28S rRNA (uridine-N(3))-methyltransferase (ptch) in Drosophila melanogaster

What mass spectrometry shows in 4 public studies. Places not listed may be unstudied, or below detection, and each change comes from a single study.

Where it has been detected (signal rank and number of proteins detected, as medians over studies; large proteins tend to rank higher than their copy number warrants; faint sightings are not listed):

larva | no. 2200 of 5000 (1 study)
S2R+ cells | no. 2500 of 4200 (1 study)
prepupa | no. 3500 of 6900 (1 study)

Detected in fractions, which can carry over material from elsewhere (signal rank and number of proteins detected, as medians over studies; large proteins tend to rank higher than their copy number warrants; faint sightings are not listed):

Kc167 cells, nucleus | no. 1000 of 3600 (1 study)
embryo, nucleus | no. 1000 of 3600 (1 study)